# Aedes aegypti 5580278, NADH dehydrogenase [ubiquinone] 1 alpha subcomplex subunit 2

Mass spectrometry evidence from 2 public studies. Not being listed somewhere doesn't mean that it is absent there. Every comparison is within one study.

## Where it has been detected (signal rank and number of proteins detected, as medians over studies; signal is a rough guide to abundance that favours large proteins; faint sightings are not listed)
  midgut  no. 450 of 2900 (1 study)
  testis (Aedes aegypti with Wolbachia pipientis)  no. 1200 of 2400 (1 study)

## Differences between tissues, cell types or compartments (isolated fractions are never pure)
  early embryo vs testis [Aedes aegypti]: 5.8x lower (n=3)